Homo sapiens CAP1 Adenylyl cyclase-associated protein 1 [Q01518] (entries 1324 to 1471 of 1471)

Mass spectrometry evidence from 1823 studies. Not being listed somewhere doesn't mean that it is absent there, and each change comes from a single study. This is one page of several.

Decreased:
• day 13 of differentiation vs day 0 iPSCs — human Ff-I01 iPSCs differentiated into hepatocyte-like cells in 2D culture — 1.6× (n=3)
• day 17 of differentiation vs day 0 iPSCs — human Ff-I01 iPSCs differentiated into hepatocyte-like cells in 2D culture — 2× (n=2)
• chronic BRAF-inhibitor resistant vs parental, both DMSO-treated — human K029A melanoma cells — 1.4× (n=3)
• differentiation day 2 (48 h) vs proliferating myoblasts (day -1) — immortalized human KM155C25 skeletal muscle satellite cells — 1.5× (n=3)
• differentiation day 3 (72 h) vs proliferating myoblasts (day -1) — immortalized human KM155C25 skeletal muscle satellite cells — 1.9× (n=3)
• differentiation day 4 (96 h) vs proliferating myoblasts (day -1) — immortalized human KM155C25 skeletal muscle satellite cells — 2.1× (n=3)
• hepatocellular carcinoma vs intrahepatic cholangiocarcinoma on normal liver — fresh-frozen tumour tissue from patients with liver or bile duct cancers — 1.8× (n=6)
• LNCaP prostate cancer cells vs benign RWPE-1 cells, both in MEM — human LNCaP prostate cancer cells vs human RWPE-1 benign prostate epithelial cells — 2.5× (n=3)
• day 10 vs day 1 of differentiation, without IGF1 — primary human myotubes differentiated in culture from skeletal muscle myoblasts in serum-free medium — 1.7× (n=4)
• 5 uM brequinar (24 h) vs DMSO — human PaTu-8902 pancreatic cancer cells — 1.4× (n=3)
• 500 nM brequinar (7 days) vs DMSO — human PaTu-8902 pancreatic cancer cells — 1.5× (n=3)
• long-term zinc treatment vs untreated — human PC-3 prostate cancer cells — 1.5× (n=3)
• day 8 vs day 0 of neuronal induction, 3D culture — human ReNcell neural stem cells differentiated into neurons — 1.3× (n=2)
• day 18 vs day 0 of neuronal induction, 3D culture — human ReNcell neural stem cells differentiated into neurons — 1.6× (n=2)
• synovial sarcoma vs undifferentiated pleomorphic sarcoma — formalin-fixed paraffin-embedded soft tissue sarcoma tumours from patients — 2.7× (n=8)
• chronic vs acute stimulation at day 6 — in vitro stimulated primary human T cells — 1.7× (n=3)
• chronic vs acute stimulation at day 8 — in vitro stimulated primary human T cells — 1.9× (n=3)
• M1 polarisation (IFN-γ and LPS) vs unpolarised M0 — serum-free conditioned medium from PMA-differentiated human THP-1 macrophages — 2.7× (n=3)

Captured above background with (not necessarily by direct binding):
• HA-SARS-CoV-2 NSP3 macrodomain pull-down vs control pull-down — anti-HA pull-downs from human A549 cells expressing HA-tagged viral proteins — quantified only in SARS2 NSP3 macro (n=4)
• extracellular vesicles vs conditioned medium — extracellular vesicles from primary human adipose-derived stem/stromal cells cultured in serum-free medium vs conditioned medium of primary human adipose-derived stem/stromal cells cultured in serum-free medium — quantified only in ASC vesicles (n=3)
• IL-12alpha co-IP vs empty vector, both UV-irradiated — co-immunoprecipitates from transfected human cells — 2.8× (n=3)
• IL-23alpha co-IP vs empty vector, both UV-irradiated — co-immunoprecipitates from transfected human cells — 2.9× (n=3)
• extracellular vesicles vs conditioned medium — extracellular vesicles from primary human dermal fibroblasts cultured in serum-free medium vs conditioned medium of primary human dermal fibroblasts cultured in serum-free medium — 14× (n=3)
• HUWE1 pull-down vs IgG control, parental cells — immunoprecipitates from parental human HCT116 cells — 2.2× (n=3)
• 10 µM P4:30 probe vs DMSO without probe — streptavidin pull-downs of probe-labeled proteins from HEK293 cell lysate — 2.2× (n=4, technical repeats)
• APEX2-ULK1 vs APEX2 alone, both with non-targeting siRNA — APEX2 proximity-labelling streptavidin pull-downs from human HEK293 Flp-In T-REx cells — 4.5× (n=3)
• APEX2-ULK1 vs APEX2 alone, both with FIP200 siRNA — APEX2 proximity-labelling streptavidin pull-downs from human HEK293 Flp-In T-REx cells — 2.7× (n=3)
• alkyne probe ABP816 pull-down vs DMSO — streptavidin pull-downs of probe-labelled HEK293 cell lysate — quantified only in Probe ABP816 (n=3)
• APEX2-SEC12 vs APEX2 alone, in parental cells — human 293T cells expressing APEX2 alone or APEX2-tagged ER exit site components — quantified only in PAR SEC12 (n=4)
• APEX2-SEC13 vs APEX2 alone, in parental cells — human 293T cells expressing APEX2 alone or APEX2-tagged ER exit site components — quantified only in PAR SEC13 (n=4)
• APEX2-SEC23B vs APEX2 alone, in parental cells — human 293T cells expressing APEX2 alone or APEX2-tagged ER exit site components — quantified only in PAR SEC23B (n=4)
• APEX2-SEC24A vs APEX2 alone, in parental cells — human 293T cells expressing APEX2 alone or APEX2-tagged ER exit site components — quantified only in PAR SEC24A (n=4)
• FLAG-USP19 pull-down vs FLAG-MXRA8 pull-down — anti-FLAG pull-downs from human HEK293T cells — 3.2× (n=4)
• FLAG-YAP S127A pull-down vs GFP control pull-down — anti-FLAG pull-downs from human umbilical vein endothelial cells (HUVECs) transduced with adenovirus — 2.1× (n=3)
• anti-HTT antibody pull-down vs anti-GFP antibody pull-down — anti-immunoprecipitates from human iPSC-derived striatal neurons — 26× (n=12)
• IFNAR2-TurboID vs Lyn11-GFP-TurboID, no IFN-α2 — streptavidin pull-downs of biotinylated proteins from human MRC-5/hTERT lung fibroblasts expressing TurboID fusions — 13× (n=3)
• IFNAR2-TurboID vs Lyn11-GFP-TurboID, both with IFN-α2 for 20 min — streptavidin pull-downs of biotinylated proteins from human MRC-5/hTERT lung fibroblasts expressing TurboID fusions — 8.1× (n=3)
• IFNAR2-TurboID vs Lyn11-GFP-TurboID, both with IFN-α2 for 60 min — streptavidin pull-downs of biotinylated proteins from human MRC-5/hTERT lung fibroblasts expressing TurboID fusions — 14× (n=3)
• BirA-KINDLIN3 vs wild type, both with biotin — streptavidin pull-downs from human NB4 promyelocytic leukemia cells differentiated with ATRA for 7 days — 3.6× (n=3)
• BirA*-KRasG12V pull-down vs BirA* alone, cells on plastic dishes — streptavidin pull-downs from a human pancreatic cell line (KP4, Suit-2 or h6c7) expressing BirA* constructs — 2.2× (n=3)
• surface biotinylation pull-down vs non-biotinylated control — KMT2A-rearranged B-cell precursor acute lymphoblastic leukemia patient-derived xenograft cells isolated from spleens of NSG mice — quantified only in Biotinylated (n=11)
• APEX2-CCNF biotinylation with biotin-phenol vs without biotin-phenol — streptavidin pull-downs from human SH-SY5Y cells stably expressing myc-APEX2-CCNF — 13× (n=3)
• HA-Ub-PA probe pull-down vs no-probe control — anti-HA pull-downs from human SH-SY5Y neuroblastoma cell lysates — 2.3× (n=2)
• hnRNPM-GFP pull-down vs GFP alone — anti-GFP pull-downs from human THP-1 monocytic cells — 33× (n=4)
• LINC01268 RNA capture vs control probe capture — ChIRP-MS RNA pull-downs from PMA-differentiated human THP-1 cells stimulated with LPS — 2× (n=3)
• anti-SUMO2/3 IP vs control IgG IP, in wild-type cells — immunoprecipitates from human U2OS cells — 3.3× (n=3)
• APEX2-ULK1 wild type vs APEX2 alone, both tethered to mitochondria — APEX2 proximity-labelling streptavidin pull-downs from human U2OS Flp-In T-REx cells expressing mitochondria-anchored FRB-FIS1 — 4.5× (n=3)

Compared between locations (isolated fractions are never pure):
• primary adipocytes vs stromal vascular fraction — Homo sapiens — 1.7× lower (n=7)
• anion exchange late peak vs early peak — guanidine-HCl extracts of thoracic aortic aneurysm tissue from patients — 1.6× higher (n=3)
• EV-rich SEC fraction vs bulk protein SEC fraction — Homo sapiens ascites — 5× higher (n=12)
• milk fat globule membrane fraction vs intact milk fat globules — washed milk fat globules from human breast milk — 2× lower (n=12)
• immune-enriched vs tumor-enriched cellular neighborhood — archival FFPE triple-negative breast cancer tissue, laser-microdissected cellular neighborhoods — 3.1× higher (n=4)
• cancer-associated fibroblasts vs cancer cell lines — Homo sapiens — 2.2× higher (n=3)
• nucleus vs cytosol, resting cells — Homo sapiens CD4+ T cells — 4.4× lower (n=3)
• membrane/organelle fraction vs cytosol, resting cells — Homo sapiens CD4+ T cells — 5.8× lower (n=3)
• isolated cerebral vessels vs bulk cortical tissue — cortical brain tissue of healthy adult humans — 2.5× lower (n=4)
• nucleus vs cytoplasm in mock-infected cells — Homo sapiens cultured cells — 8.1× lower (n=4)
• cultured fibroblasts vs cultured keratinocytes — Homo sapiens — 3.1× lower (n=5)
• exomeres vs extracellular vesicle pellet, 3D culture — conditioned medium of human DiFi colorectal cancer cells — 3.4× higher (n=3)
• supermeres vs extracellular vesicle pellet, 3D culture — conditioned medium of human DiFi colorectal cancer cells — 3× higher (n=3)
• embryonic stem cells vs foreskin fibroblasts — Homo sapiens — 2.4× lower (n=3)
• fibroblasts vs iPSCs — Homo sapiens — 2.6× higher (n=3)
• foreskin fibroblasts vs H9 embryonic stem cells — Homo sapiens — 2.2× higher (n=3)
• foreskin fibroblasts vs HS980 embryonic stem cells — Homo sapiens — 2× higher (n=3)
• nuclear vs cytoplasmic fraction, mock-infected — Homo sapiens foreskin fibroblasts — 9.1× lower (n=3)
• nuclear fraction vs cytoplasmic fraction — Homo sapiens HEK293F cells — 3.4× lower (n=4)
• hepatic stellate cells vs hepatocytes — Homo sapiens — 7.1× higher (n=3)
• HLE cells vs PH5CH hepatocytes — Homo sapiens — 1.5× higher (n=3)
• HT-29 cells vs iPSCs — Homo sapiens — 1.3× higher (n=3)
• Huh-7 Lunet hepatoma cells vs HEK293 cells — Homo sapiens — 2.1× higher (n=4)
• HUVECs vs iPSCs — Homo sapiens — 3× higher (n=3)
• KURAMOCHI vs OVSAHO cells — Homo sapiens — 1.7× higher (n=6)
• KURAMOCHI vs NIHOVCAR3 cells — Homo sapiens — 2.3× higher (n=6)
• liver sinusoidal endothelial cells vs hepatocytes — Homo sapiens — 5.3× higher (n=3)
• low-density vs normal-density neutrophils, both from G-CSF-treated donors — Homo sapiens — 2.2× lower (n=6)
• low-density vs normal-density neutrophils, both after surgery — Homo sapiens — 1.6× lower (n=4)
• MoVes vs small EVs — extracellular vesicles from human MDA-MB-231 breast cancer cells — 2× higher (n=3)
• nucleus vs whole cell input — human neural stem cells — 3.4× lower (n=4)
• nucleus vs cytosol — human neural stem cells — 3.9× lower (n=4)
• stroma vs tumor epithelium — Homo sapiens — 1.8× higher (n=15)
• PC3 vs 22RV1 cells, both vehicle controls in full medium — Homo sapiens — 3.5× higher (n=2)
• RS4;11 B-ALL cells vs EBV B lymphoblastoid cells — Homo sapiens cell surface — 4.9× lower (n=3)
• skull vs vertebra — Homo sapiens — 1.6× lower (n=15)
• large extracellular vesicles vs cell lysate — human SW480 colorectal cancer cells — 1.8× higher (n=3)
• large extracellular vesicles vs cell lysate — human SW620 colorectal cancer cells — 1.7× higher (n=3)
• fibroblast-like synoviocytes vs mesenchymal stromal cells — Homo sapiens — 1.8× lower (n=5)
• extruded nanovesicles vs whole cell lysate — Homo sapiens trophectoderm stem cells — 8.5× lower (n=5)
• whole adipose tissue vs stromal vascular fraction — Homo sapiens — 2× lower (n=7)
• purified myelin vs white matter homogenate — Homo sapiens white matter — 2.6× lower (n=2)
• white matter vs cortex in control brain — laser-microdissected formalin-fixed post-mortem human brain tissue — 1.6× higher (n=3)

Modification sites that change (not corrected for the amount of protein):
• K287 GlyGly(K) remnant of ubiquitin and ISG15 conjugation (Q01518): ISG15 knockdown vs control — lipid droplets isolated from oleic acid-treated, Mycobacterium tuberculosis-infected human THP-1 macrophages — 1.7× lower (n=3)
• K63 GlyGly(K) remnant of ubiquitin and ISG15 conjugation (Q01518): ISG15 knockdown vs control — lipid droplets isolated from oleic acid-treated, Mycobacterium tuberculosis-infected human THP-1 macrophages — 1.8× lower (n=3)
• S275 phosphorylation (Q01518): CRP-XL (10 µg/ml, 5 min) vs resting — washed blood platelets from healthy adult volunteers — 1.5× higher (n=5)
• S275 phosphorylation (Q01518): vvDD-IL2 vaccinia virus infection vs mock — human PANC-1 pancreatic carcinoma cells — 1.8× higher (n=4)
• S275 phosphorylation (Q01518): lipid-tethered Siglec-9 glycopolypeptide vs vehicle, both with LPS for 5 min — CMAS knockout THP-1 macrophages stimulated with LPS — 1.7× higher (n=3)
• S295 phosphorylation (Q01518): 2 µM rosiglitazone vs solvent control — differentiated human SGBS adipocytes at day 12 — quantified only in solvent (n=4)
• S295 phosphorylation (Q01518): differentiated adipocytes (solvent) vs preadipocytes — differentiated human SGBS adipocytes at day 12 vs human SGBS preadipocytes — 41× higher (n=4)
• S301 phosphorylation (Q01518): 2 µM rosiglitazone vs solvent control — differentiated human SGBS adipocytes at day 12 — quantified only in solvent (n=4)
• S308 phosphorylation (Q01518): osimertinib-resistant AZR3 vs sensitive parental, both treated with 50 nM osimertinib for 1 h — human H1975 lung adenocarcinoma cells — 2.2× lower (n=3)
• S308 phosphorylation (Q01518): osimertinib-resistant AZR4 vs sensitive parental, both treated with 50 nM osimertinib for 1 h — human H1975 lung adenocarcinoma cells — 1.8× lower (n=3)
• S308 phosphorylation (Q01518): Salmonella infection (30 min) vs uninfected — human HCT116 cells — 2.2× lower (n=3)
• S308 phosphorylation (Q01518): Salmonella infection for 2 h vs 30 min — human HCT116 cells — 1.9× higher (n=3)
• S308 phosphorylation (Q01518): activation for 6 h vs unstimulated — human Jurkat T cells — 12× higher (n=3)
• S308 phosphorylation (Q01518): 500 nM HSND80 (4 h) vs DMSO — human MDA-MB-231 breast cancer cells — 3.3× lower (n=4)
• S308 phosphorylation (Q01518): 500 nM HSND80 (24 h) vs DMSO — human MDA-MB-231 breast cancer cells — 2.3× lower (n=4)
• S308 phosphorylation (Q01518): cisplatin for 24 h vs untreated, V5-CT45 cells — human OVCAR5 ovarian cancer cells — 3.8× higher (n=4)
• S308 phosphorylation (Q01518): vvDD-IL2 vaccinia virus infection vs mock — human PANC-1 pancreatic carcinoma cells — 1.4× lower (n=4)
• S308 phosphorylation (Q01518): GLP-1 (100 nM) vs buffer with 10 mM glucose — human pancreatic islets from an organ donor — 5.3× lower (n=4)
• S308 phosphorylation (Q01518): 2 µM rosiglitazone vs solvent control — differentiated human SGBS adipocytes at day 12 — 2.4× lower (n=4)
• S308 phosphorylation (Q01518): MRTX1257 (72 h) vs DMSO — human SW837 colorectal cancer cells — 1.4× higher (n=4)
• S308 phosphorylation (Q01518): lipid-tethered Siglec-9 glycopolypeptide vs vehicle, both with LPS for 5 min — CMAS knockout THP-1 macrophages stimulated with LPS — 2.3× lower (n=3)
• S310 phosphorylation (Q01518): CT45 siRNA vs control siRNA, carboplatin — human 59M ovarian cancer cells — 1.9× higher (n=4)
• S310 phosphorylation (Q01518): osimertinib-resistant AZR3 vs sensitive parental, both treated with 50 nM osimertinib for 1 h — human H1975 lung adenocarcinoma cells — 2.1× lower (n=3)
• S310 phosphorylation (Q01518): osimertinib-resistant AZR4 vs sensitive parental, both treated with 50 nM osimertinib for 1 h — human H1975 lung adenocarcinoma cells — 1.8× lower (n=3)
• S310 phosphorylation (Q01518): Salmonella infection (30 min) vs uninfected — human HCT116 cells — 1.9× lower (n=3)
• S310 phosphorylation (Q01518): monkeypox virus infection (24 h) vs mock — human foreskin fibroblast HFF-1 cells — 2.3× lower (n=5)
• S310 phosphorylation (Q01518): calcium ionophore-derived EVs (30 min) vs PBS — human HMEC-1 microvascular endothelial cells — 2.6× higher (n=3)
• S310 phosphorylation (Q01518): cisplatin for 24 h vs untreated, V5-CT45 cells — human OVCAR5 ovarian cancer cells — 1.8× higher (n=4)
• S310 phosphorylation (Q01518): vvDD-IL2 vaccinia virus infection vs mock — human PANC-1 pancreatic carcinoma cells — 1.6× lower (n=4)
• S310 phosphorylation (Q01518): GLP-1 (100 nM) vs buffer with 10 mM glucose — human pancreatic islets from an organ donor — 5.2× lower (n=4)
• S310 phosphorylation (Q01518): 2 µM rosiglitazone vs solvent control — differentiated human SGBS adipocytes at day 12 — 3.2× lower (n=4)
• S310 phosphorylation (Q01518): insulin (10 nM, 15 min) vs unstimulated — human SH-SY5Y neuroblastoma cells, serum-starved for 4 h — 1.6× lower (n=5)
• S34 phosphorylation (Q01518): 30 min anti-IgM stimulation vs unstimulated, both with DMSO solvent — human BL-2 Burkitt lymphoma cells — 1.9× lower (n=2)
• S34 phosphorylation (Q01518): MRTX1257 (24 h) vs DMSO — human MIA PaCa-2 pancreatic cancer cells — 2.1× lower (n=4)
• S34 phosphorylation (Q01518): cisplatin for 24 h vs untreated, V5 control cells — human OVCAR5 ovarian cancer cells — 2.5× lower (n=4)
• S34 phosphorylation (Q01518): cisplatin for 24 h vs untreated, V5-CT45 cells — human OVCAR5 ovarian cancer cells — 3.1× lower (n=4)
• S34 phosphorylation (Q01518): vvDD-IL2 vaccinia virus infection vs mock — human PANC-1 pancreatic carcinoma cells — 3.2× lower (n=4)
• S34 phosphorylation (Q01518): USP7 inhibitor (2 h) vs untreated — human retinal pigment epithelial cells — 1.3× lower (n=3)
• S34 phosphorylation (Q01518): USP7 inhibitor (4 h) vs untreated — human retinal pigment epithelial cells — 1.5× lower (n=2)
• S34 phosphorylation (Q01518): okadaic acid vs untreated — human retinal pigment epithelial cells — 1.6× lower (n=3)
• S34 phosphorylation (Q01518): DYRK1B-SFB overexpression (doxycycline, 36 h) vs DYRK1B control line — human RPE1 epithelial cells — 5× lower (n=2)
• S34 phosphorylation (Q01518): DYRK1A(WT)-SFB overexpression vs parental — human RPE-1 retinal pigment epithelial cells — 2.4× lower (n=4)
• S34 phosphorylation (Q01518): kinase-dead DYRK1A(K188R)-SFB vs wild-type DYRK1A-SFB overexpression — human RPE-1 retinal pigment epithelial cells — 2.6× higher (n=4)
• S34 phosphorylation (Q01518): 4 days vs 0 min of differentiation — human pluripotent stem cells differentiating into cerebral organoids — 1.7× lower (n=4)
• S34 phosphorylation (Q01518): 8 days vs 0 min of differentiation — human pluripotent stem cells differentiating into cerebral organoids — 1.9× lower (n=4)
• S34 phosphorylation (Q01518): MRTX1257 (24 h) vs DMSO — human SW837 colorectal cancer cells — 1.4× lower (n=4)
• S34 phosphorylation (Q01518): MRTX1257 (72 h) vs DMSO — human SW837 colorectal cancer cells — 2.7× lower (n=4)
• S34 phosphorylation (Q01518): 10 µM ALGERNON (72 h) vs untreated — human U251 glioblastoma cells — 2.5× higher (n=4)
• S36 phosphorylation (Q01518): MRTX1257 (24 h) vs DMSO — human SW837 colorectal cancer cells — 1.5× lower (n=4)
• T307 phosphorylation (Q01518): Salmonella infection (30 min) vs uninfected — human HCT116 cells — 2.3× lower (n=3)
• T307 phosphorylation (Q01518): Salmonella infection for 2 h vs 30 min — human HCT116 cells — 2× higher (n=3)
• T307 phosphorylation (Q01518): monkeypox virus infection (24 h) vs mock — human foreskin fibroblast HFF-1 cells — 1.7× higher (n=5)
• T307 phosphorylation (Q01518): cisplatin for 24 h vs untreated, V5 control cells — human OVCAR5 ovarian cancer cells — 3.4× higher (n=4)
• T307 phosphorylation (Q01518): vvDD-IL2 vaccinia virus infection vs mock — human PANC-1 pancreatic carcinoma cells — 1.8× lower (n=4)
• T307 phosphorylation (Q01518): kinase-dead DYRK1A(K188R)-SFB vs wild-type DYRK1A-SFB overexpression — human RPE-1 retinal pigment epithelial cells — 2× lower (n=4)
• T307 phosphorylation (Q01518): 2 µM rosiglitazone vs solvent control — differentiated human SGBS adipocytes at day 12 — 2.4× lower (n=4)
• Y31 phosphotyrosine (Q01518): CRP-XL (10 µg/ml, 5 min) vs resting — washed blood platelets from healthy adult volunteers — 2.2× higher (n=5)
• Y354 phosphotyrosine (Q01518): CRP-XL (10 µg/ml, 5 min) vs resting — washed blood platelets from healthy adult volunteers — 2.1× lower (n=5)